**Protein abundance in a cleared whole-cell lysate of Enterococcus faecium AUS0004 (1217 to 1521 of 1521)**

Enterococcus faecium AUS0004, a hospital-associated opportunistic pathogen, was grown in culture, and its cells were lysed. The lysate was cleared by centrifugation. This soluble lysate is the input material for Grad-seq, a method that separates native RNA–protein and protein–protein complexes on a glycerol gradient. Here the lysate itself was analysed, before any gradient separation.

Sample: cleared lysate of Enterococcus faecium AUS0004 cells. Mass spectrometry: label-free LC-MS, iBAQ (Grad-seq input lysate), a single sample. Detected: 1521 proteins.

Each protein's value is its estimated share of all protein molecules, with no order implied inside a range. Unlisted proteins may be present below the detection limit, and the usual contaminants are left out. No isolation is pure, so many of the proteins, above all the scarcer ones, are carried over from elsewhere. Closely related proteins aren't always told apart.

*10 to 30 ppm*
• hypothetical protein (EFAU004_00011)
• HAD superfamily hydrolase (EFAU004_00037)
• LacI family sugar-binding transcriptional regulator (EFAU004_00076)
• hypothetical protein (EFAU004_00166)
• pentapeptide repeat family protein (EFAU004_00263)
• MarR family transcriptional regulator (EFAU004_00372)
• Na+/H+ antiporter (EFAU004_00404)
• LacI family sugar-binding transcriptional regulator (EFAU004_00405)
• acetyltransferase, GNAT family (EFAU004_00413)
• hypothetical protein (EFAU004_00431)
• ABC transporter ATP-binding protein (EFAU004_00445)
• glucan 1,6-alpha-glucosidase (EFAU004_00447)
• transcriptional regulator Spx-family (EFAU004_00458)
• diaminopimelate decarboxylase (EFAU004_00466)
• sensor histidine kinase (EFAU004_00525)
• cell cycle protein, FtsW/RodA/SpoVE family (EFAU004_00554)
• ABC transporter permease (EFAU004_00558)
• Helix-turn-helix domain protein (EFAU004_00566)
• transcriptional regulator, GntR family (EFAU004_00603)
• hypothetical protein (EFAU004_00627)
• exonuclease, DNA polymerase III, epsilon subunit family protein (EFAU004_00655)
• helix-turn-helix domain protein (EFAU004_00671)
• PRD domain protein (EFAU004_00676)
• sulfate transporter/STAS domain-containing protein (EFAU004_00737)
• CorA-like Mg2+ transporter protein (EFAU004_00760)
• ISEfa8, transposase (EFAU004_00848)
• Flavin reductase-like domain protein (EFAU004_00863)
• peroxiredoxin, Ohr family protein (EFAU004_00883)
• hypothetical protein (EFAU004_00898)
• TetR/AcrR family transcriptional regulator (EFAU004_00928)
• hypothetical protein (EFAU004_01062)
• DNA polymerase III, delta subunit (EFAU004_01072)
• ABC-type transporter, periplasmic component (EFAU004_01153)
• hypothetical protein (EFAU004_01166)
• hypothetical protein (EFAU004_01220)
• DNA primase (EFAU004_01227)
• membrane protein (EFAU004_01229)
• transcriptional antiterminator bglG (EFAU004_01261)
• 23S rRNA (uracil-5-)-methyltransferase (EFAU004_01343)
• hypothetical protein (EFAU004_01351)
• sensor histidine kinase (EFAU004_01356)
• glycosyl transferase, group 2 family protein (EFAU004_01396)
• oxidoreductase, short chain dehydrogenase/reductase family protein (EFAU004_01478)
• HAD superfamily hydrolase (EFAU004_01483)
• hypothetical protein (EFAU004_01706)
• 5-formyltetrahydrofolate cyclo-ligase family protein (EFAU004_01752)
• sulfatase (EFAU004_01789)
• hypothetical protein (EFAU004_01922)
• DnaQ family exonuclease/DinG family helicase (EFAU004_01928)
• carboxylesterase (EFAU004_02066)
• ABC transporter, ATP-binding protein (EFAU004_02114)
• hypothetical protein (EFAU004_02123)
• hypothetical protein (EFAU004_02150)
• Thioredoxin domain-containing protein (EFAU004_02176)
• pyridine nucleotide-disulfide oxidoreductase (EFAU004_02186)
• hypothetical protein (EFAU004_02194)
• hypothetical protein (EFAU004_02334)
• transcriptional regulator, GntR family (EFAU004_02343)
• transcriptional regulator, ArsR family (EFAU004_02351)
• hypothetical protein (EFAU004_02390)
• YycH protein (EFAU004_02424)
• Substrate binding domain of ABC-type glycine betaine transport system (EFAU004_02433)
• glutaredoxin (EFAU004_02439)
• Ser/Thr protein phosphatase family protein (EFAU004_02529)
• 23S rRNA pseudouridine synthase D (EFAU004_02554)
• fructokinase (EFAU004_02555)
• PAP2 family protein (EFAU004_02585)
• transcriptional regulator, TetR family (EFAU004_02590)
• hypothetical protein (EFAU004_02665)
• DNA mismatch repair protein (EFAU004_02693)
• hypothetical protein (EFAU004_02745)
• periplasmic solute binding family protein (EFAU004_02762)
• gluconate kinase (EFAU004_02817)
• transcriptional regulator, LacI family (EFAU004_02830)
• hypothetical protein (EFAU004_p1027)
• hypothetical protein (EFAU004_p1056)
• regulator protein FrmR (frmR)
• type I restriction modification site-specific deoxyribonuclease HsdR (hsdR)
• 4-deoxy-L-threo-5-hexosulose-uronate ketol-isomerase (kduI1)
• lipoprotein signal peptidase (lspA)
• magnesium transporter (mgtE)
• phospho-N-acetylmuramoyl-pentapeptide-transferas e (mraY)
• Na dependent nucleoside transporter, NupC family (nupC)
• nicotinamide mononucleotide transporter PnuC (pnuC)
• Phosphoribosylaminoimidazole carboxylase catalytic subunit (purE)
• exonuclease SbcC (sbcC)
• Undecaprenyl-diphosphatase (uppP)
• site-specific tyrosine recombinase XerD-family (xerD)
• metallo-beta-lactamase YycJ (yycJ)

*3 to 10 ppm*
• amino acid permease (aapA)
• Collagen-binding protein (acm)
• dihydrofolate reductase (dhfr_2)
• IS66 family transposase (EFAU004_00014)
• DeoR-like helix-turn-helix protein (EFAU004_00038)
• hypothetical protein (EFAU004_00064)
• M protein trans-acting positive regulator (EFAU004_00165)
• hypothetical protein (EFAU004_00175)
• 16S rRNA pseudouridine synthase A (EFAU004_00207)
• hypothetical protein (EFAU004_00214)
• plasmid stabilization system protein (EFAU004_00227)
• glycine betaine/carnitine/choline ABC transporter (EFAU004_00231)
• CorA-like Mg2+ transporter protein (EFAU004_00262)
• ABC transporter ATP-binding protein (EFAU004_00290)
• GntR family transcriptional regulator (EFAU004_00323)
• acetyltransferase, GNAT family (EFAU004_00329)
• myosin-cross-reactive antigen-like protein (EFAU004_00333)
• membrane protein (EFAU004_00336)
• M protein trans-acting positive regulator (EFAU004_00337)
• Tim44-like domain protein (EFAU004_00352)
• B3/4 domain protein (EFAU004_00363)
• coenzyme A disulfide reductase (EFAU004_00386)
• integral membrane protein (EFAU004_00388)
• Glucose-6-phosphate 1-dehydrogenase (EFAU004_00395)
• cyclic nucleotide-binding domain protein (EFAU004_00396)
• transcriptional regulator, TetR family (EFAU004_00399)
• amino acid permease (EFAU004_00403)
• transcriptional regulator, MerR family (EFAU004_00416)
• major facilitator superfamily transporter (EFAU004_00417)
• putative permease (EFAU004_00448)
• peptidase M20D (EFAU004_00473)
• galactokinase (EFAU004_00481)
• phosphoenolpyruvate carboxykinase (EFAU004_00495)
• phosphoglucomutase/phosphomannomutase family protein (EFAU004_00500)
• pyridine nucleotide-disulfide oxidoreductase (EFAU004_00503)
• ABC transporter substrate-binding protein (EFAU004_00514)
• transcriptional regulator, LytTR family (EFAU004_00592)
• putative 6-phospho-beta-glucosidase (EFAU004_00612)
• sulfatase (EFAU004_00614)
• hypothetical protein (EFAU004_00625)
• glycerate kinase (EFAU004_00629)
• PTS system, sugar-specific IIBC component (EFAU004_00634)
• hypothetical protein (EFAU004_00649)
• acetyltransferase, GNAT family (EFAU004_00654)
• DNA polymerase III subunit delta (EFAU004_00715)
• stage 0 sporulation family protein (EFAU004_00716)
• hypothetical protein (EFAU004_00733)
• ASCH domain protein (EFAU004_00861)
• cell envelope-related function transcriptional attenuator common domain protein (EFAU004_00866)
• hypothetical protein (EFAU004_00873)
• transcriptional regulator, GntR family (EFAU004_00876)
• amidase (EFAU004_00894)
• DNA topoisomerase III (EFAU004_00949)
• ribonuclease HI (EFAU004_00979)
• cation diffusion facilitator family transporter (EFAU004_00980)
• endonuclease III (EFAU004_00999)
• transcriptional regulator, MarR family (EFAU004_01002)
• hypothetical protein (EFAU004_01050)
• hypothetical protein (EFAU004_01056)
• acetyltransferase, GNAT family (EFAU004_01060)
• hypothetical protein (EFAU004_01083)
• glycine betaine/carnitine/choline ABC transporter (EFAU004_01157)
• LacI family sugar-binding transcriptional regulator (EFAU004_01161)
• signal peptidase I (EFAU004_01186)
• GDSL-like lipase/acylhydrolase (EFAU004_01190)
• hypothetical protein (EFAU004_01202)
• hydrolase (EFAU004_01213)
• segregation and condensation protein A (EFAU004_01219)
• ysyl-tRNA synthetase (EFAU004_01232)
• hypothetical protein (EFAU004_01247)
• transcriptional regulator, PadR family (EFAU004_01248)
• glyoxalase family protein (EFAU004_01253)
• PRD domain protein (EFAU004_01260)
• xanthine/uracil/vitamin C permease (EFAU004_01296)
• hypothetical protein (EFAU004_01340)
• A/G-specific adenine glycosylase (EFAU004_01341)
• glycosyl transferase, group 2 family protein (EFAU004_01395)
• Isochorismatase family protein (EFAU004_01484)
• toxin-antitoxin system, antitoxin component, Xre domain protein (EFAU004_01487)
• isochorismatase family hydrolase (EFAU004_01509)
• prephenate dehydratase (EFAU004_01576)
• major capsid protein (EFAU004_01614)
• hypothetical protein (EFAU004_01646)
• putative transcriptional regulator (EFAU004_01649)
• ribosomal-protein-alanine acetyltransferase (EFAU004_01740)
• hypothetical protein (EFAU004_01759)
• sensor histidine kinase (EFAU004_01792)
• ISEfa8, transposase (EFAU004_01841)
• DNA-binding protein (EFAU004_01879)
• cadmium-translocating P-type ATPase (EFAU004_01921)
• hypothetical protein (EFAU004_01923)
• hypothetical protein (EFAU004_01935)
• HD domain protein (EFAU004_01938)
• sugar isomerase, AgaS family (EFAU004_01948)
• metal ion transporter (EFAU004_02013)
• hypothetical protein (EFAU004_02014)
• hypothetical protein (EFAU004_02052)
• SorC family transcriptional regulator (EFAU004_02077)
• RNA polymerase factor sigma-54 (EFAU004_02078)
• phenazine biosynthesis protein PhzF family protein (EFAU004_02089)
• ornithine cyclodeaminase/mu-crystallin family protein (EFAU004_02090)
• fructose-1,6-bisphosphatase (EFAU004_02103)
• transcriptional regulator, TetR family (EFAU004_02113)
• ABC transporter, ATP-binding protein (EFAU004_02171)
• Carbonic anhydrase/acetyltransferase (EFAU004_02193)
• Fructosamine kinase (EFAU004_02213)
• oligopeptide ABC superfamily ATP binding cassette transporter, binding protein (EFAU004_02282)
• hypothetical protein (EFAU004_02295)
• ABC transporter, ATP-binding protein/permease (EFAU004_02326)
• ABC transporter, ATP-binding protein/permease (EFAU004_02327)
• LacI family sugar-binding transcriptional regulator (EFAU004_02356)
• MgtC family protein (EFAU004_02443)
• ABC transporter, ATP-binding protein (EFAU004_02445)
• diacylglycerol kinase catalytic subunit (EFAU004_02462)
• helicase, RecD/TraA family (EFAU004_02469)
• ribosomal large subunit pseudouridine synthase (EFAU004_02475)
• Phosphotransferase (EFAU004_02521)
• transcriptional regulator, MerR family (EFAU004_02579)
• ABC transporter, ATP-binding protein (EFAU004_02580)
• tRNA(Ile)-lysidine synthase (EFAU004_02601)
• Peptide deformylase (EFAU004_02622)
• hypothetical protein (EFAU004_02626)
• hypothetical protein (EFAU004_02639)
• CDP-diacylglycerol--glycerol-3-phosphate 3-phosphatidyltransferase (EFAU004_02644)
• PTS system, N-acetylglucosamine-specific IICBA component (EFAU004_02677)
• Bacterial transcription activator (EFAU004_02681)
• AraC family transcriptional regulator (EFAU004_02682)
• zinc-binding alcohol dehydrogenase family protein (EFAU004_02688)
• hypothetical protein (EFAU004_02781)
• transcriptional regulator (EFAU004_02806)
• cell wall surface anchor family protein (EFAU004_p1010)
• hypothetical protein (EFAU004_p1013)
• hypothetical protein (EFAU004_p1019)
• hypothetical protein (EFAU004_p1024)
• hypothetical protein (EFAU004_p1028)
• hypothetical protein (EFAU004_p1031)
• hypothetical protein (EFAU004_p1059)
• heat-inducible transcription repressor HrcA (hrcA)
• Histidyl-tRNA synthetase, cytoplasmic (Chain 1-509, C terminal His tag) (P12081ups)
• ATP-dependent DNA helicase PcrA (pcrA)
• recombination factor protein RarA (rarA)
• ATP-dependent DNA helicase RecG (recG)
• DNA repair protein RecO (recO)
• replication initiator protein A (repA)
• 30S ribosomal protein S14 (rpsN1)
• sugar fermentation stimulation protein (sfsA)
• cytidine/deoxycytidylate deaminase family protein (tadA)
• universal stress protein UspA (uspA)

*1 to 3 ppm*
• bacitracin transport ATP-binding protein BcrA (bcrA)
• copper-translocating P-type ATPase (copA)
• Bacterial ABC transporter protein EcsB (ecsB)
• hypothetical protein (EFAU004_00057)
• aldose dehydrogenase (EFAU004_00167)
• ABC1 family protein (EFAU004_00215)
• Relaxase/mobilization nuclease domain protein (EFAU004_00298)
• dihydroxyacetone kinase, DhaK subunit (EFAU004_00393)
• sortase family protein (EFAU004_00412)
• DNA-binding response regulator (EFAU004_00425)
• LysR family transcriptional regulator (EFAU004_00427)
• N-acetylmuramoyl-L-alanine amidase (EFAU004_00439)
• ribokinase (EFAU004_00442)
• efflux ABC transporter, permease protein (EFAU004_00446)
• aspartate kinase (EFAU004_00472)
• YaeC family lipoprotein (EFAU004_00622)
• efflux ABC transporter, permease protein (EFAU004_00723)
• transcriptional antiterminator bglG:Sigma-54 factor (EFAU004_00783)
• acetyltransferase (EFAU004_00791)
• hypothetical protein (EFAU004_00843)
• polysaccharide biosynthesis family protein (EFAU004_00911)
• transcriptional regulator, RpiR family (EFAU004_00934)
• hypothetical protein (EFAU004_00956)
• hypothetical protein (EFAU004_01204)
• glycosyl transferase, MGT family (EFAU004_01276)
• DNA polymerase III subunit alpha (EFAU004_01293)
• Beta-lactamase (EFAU004_01360)
• hypothetical protein (EFAU004_01361)
• hypothetical protein (EFAU004_01390)
• hypothetical protein (EFAU004_01525)
• SprT-like family protein (EFAU004_01555)
• voltage-gated cchloride transporter, chloride channel family protein (EFAU004_01657)
• YbaK/prolyl-tRNA synthetase-associated domain protein (EFAU004_01705)
• transcriptional regulator, LacI family (EFAU004_01742)
• phosphoesterase (EFAU004_01855)
• sensory box histidine kinase (EFAU004_01882)
• transcriptional regulator, GntR family (EFAU004_01949)
• transcriptional regulator, GntR family (EFAU004_02091)
• glutamine amidotransferase, class I (EFAU004_02102)
• pyridine nucleotide-disulfide oxidoreductase (EFAU004_02116)
• transcriptional regulator, Fis family (EFAU004_02233)
• alpha/beta hydrolase fold protein (EFAU004_02298)
• transcriptional regulator, MerR family (EFAU004_02355)
• PAS domain sensory box histidine kinase (EFAU004_02425)
• putative membrane protein (EFAU004_02494)
• transcriptional regulator, LysR family (EFAU004_02675)
• NmrA-like family protein (EFAU004_02679)
• ABC transporter, ATP-binding protein (EFAU004_02835)
• sortase family protein (EFAU004_p1009)
• hypothetical protein (EFAU004_p1012)
• hypothetical protein (EFAU004_p1022)
• EFAU004_p1025
• hypothetical protein (EFAU004_p1036)

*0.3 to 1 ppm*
• helix-turn-helix domain protein (EFAU004_00342)
• DNA polymerase IV (EFAU004_00719)
• M protein trans-acting positive regulator (EFAU004_00879)
• DEAD_2 helicase (EFAU004_01064)
• 6-phospho-beta-glucosidase (EFAU004_01250)
• cation transporter E1-E2 family ATPase (EFAU004_01883)
• sugar transferase (EFAU004_01976)
• alpha-galactosidase (EFAU004_02005)
• Multidrug resistance-like ATP-binding protein mdlA (EFAU004_02011)
• TraG family conjugation protein (EFAU004_p1020)
• hypothetical protein (EFAU004_p1037)
• DNA topoisomerase III (EFAU004_p1038)
• malic enzyme, NAD binding domain protein (mleA)
• bifunctional purine biosynthesis protein PurH (purH)
• ATP-dependent DNA helicase RecQ (recQ)